# EIF3L Eukaryotic translation initiation factor 3 subunit L, Cricetulus griseus

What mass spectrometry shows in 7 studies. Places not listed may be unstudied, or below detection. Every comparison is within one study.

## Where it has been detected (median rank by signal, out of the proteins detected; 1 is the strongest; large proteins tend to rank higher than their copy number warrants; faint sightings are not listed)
V79 cells [no. 130 of 2200 (1 study)]
CHO-K1GS cells [no. 320 of 4700 (1 study)]
CHO-K1 cells [no. 340 of 3700 (4 studies, 230 to 620)]
CHO cells [no. 370 of 1100 (1 study)]

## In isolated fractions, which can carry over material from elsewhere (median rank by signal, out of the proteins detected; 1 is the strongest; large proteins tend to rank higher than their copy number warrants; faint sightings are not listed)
CHO cells, subcellular fractions pooled [no. 760 of 4600 (1 study)]